**CNAG_07559 – Glucose-6-phosphate 1-epimerase, Cryptococcus neoformans**

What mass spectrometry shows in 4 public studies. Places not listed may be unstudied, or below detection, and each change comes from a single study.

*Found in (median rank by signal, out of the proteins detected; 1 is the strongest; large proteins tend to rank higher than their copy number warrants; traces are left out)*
cultured cells — no. 1000 of 2700 (3 studies, 880 to 1400)

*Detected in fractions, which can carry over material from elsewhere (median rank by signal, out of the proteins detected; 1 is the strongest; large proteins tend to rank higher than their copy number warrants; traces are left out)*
cultured cells, cytoplasm — no. 130 of 820 (1 study)

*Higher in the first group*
Cryptococcus neoformans KN99 cells | DMEM at 37°C and 5% CO2 vs YPD at 30°C, wild type | 2.3x (n=4)